## Sus scrofa P16225 Sodium/potassium ATPase inhibitor SPAI-2

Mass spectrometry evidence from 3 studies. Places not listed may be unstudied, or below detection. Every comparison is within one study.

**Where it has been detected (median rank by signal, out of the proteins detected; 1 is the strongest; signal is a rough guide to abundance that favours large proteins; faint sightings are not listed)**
• jejunum — rank 840 of 3500 (1 study)
• blood plasma — rank 530 of 1000 (1 study)

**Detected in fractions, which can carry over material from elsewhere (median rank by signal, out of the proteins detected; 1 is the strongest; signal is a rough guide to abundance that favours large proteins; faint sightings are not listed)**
• blood plasma, depleted of abundant proteins — rank 240 of 1100 (1 study)